**SCPL24 Serine carboxypeptidase 24, Arabidopsis thaliana**

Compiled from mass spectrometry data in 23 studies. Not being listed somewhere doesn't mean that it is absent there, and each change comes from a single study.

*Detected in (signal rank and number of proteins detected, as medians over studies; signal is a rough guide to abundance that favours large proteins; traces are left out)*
whole plant	#1400 of 4600 (3 studies, 1100 to 1600)
seedling	#1900 of 4700 (7 studies, 1300 to 3900)
rosette	#2100 of 4600 (2 studies, 2000 to 2200)
root	#2300 of 5400 (2 studies, 1700 to 2900)
leaf epidermis	#2500 of 3700 (1 study)
shoot	#2500 of 3700 (3 studies, 1700 to 2600)

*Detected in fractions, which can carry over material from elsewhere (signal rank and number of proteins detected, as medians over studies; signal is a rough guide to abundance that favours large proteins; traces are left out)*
rosette, apoplast	#140 of 820 (1 study)
leaf, cell wall	#250 of 2300 (1 study)
inflorescence, nuclei-enriched extract	#640 of 3200 (1 study)

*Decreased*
cold acclimation vs non-acclimated — apoplastic cell wall-associated proteins extracted with CaCl2 from rosettes of Arabidopsis thaliana accession Col-0 — 1.7x (n=4)
cold acclimation vs non-acclimated — apoplastic cell wall-associated proteins extracted with CaCl2 from rosettes of Arabidopsis thaliana accession N14 — 1.7x (n=4)
Cvi-0 vs Col-0, imbibed seeds, monosomal fraction — seeds of Arabidopsis thaliana accession Cvi-0 vs seeds of Arabidopsis thaliana accession Col-0 — 4x (n=3)
Cvi-0 vs Col-0, imbibed seeds, polysomal fraction — seeds of Arabidopsis thaliana accession Cvi-0 vs seeds of Arabidopsis thaliana accession Col-0 — 3.2x (n=3)
var1-1 mutant vs wild type, under cold stress at 12 °C — whole Arabidopsis thaliana plants — 2.4x (n=3)

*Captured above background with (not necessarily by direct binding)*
AtGRP7 RNA bait pull-down vs empty beads — AtGRP7 RNA-bait pull-downs from nuclear protein extract of Arabidopsis thaliana seedlings vs empty-bead pull-downs from nuclear protein extract of Arabidopsis thaliana seedlings — 2.3x (n=4)